## SAUSA300_1802, Uncharacterized protein in Staphylococcus aureus [A0A0H2XGN3]

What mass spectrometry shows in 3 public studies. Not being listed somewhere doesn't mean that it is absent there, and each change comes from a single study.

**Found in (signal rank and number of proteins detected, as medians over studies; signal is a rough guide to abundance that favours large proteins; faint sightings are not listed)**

- cultured cells — no. 1100 of 1700 (2 studies, 950 to 1200)

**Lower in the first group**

- 6 h vs 3 h of growth, in cells of Staphylococcus aureus USA300 LAC grown in TSB: 1.7× (n=4)
- 16 h vs 3 h of growth, in cells of Staphylococcus aureus USA300 LAC grown in TSB: 2.1× (n=4)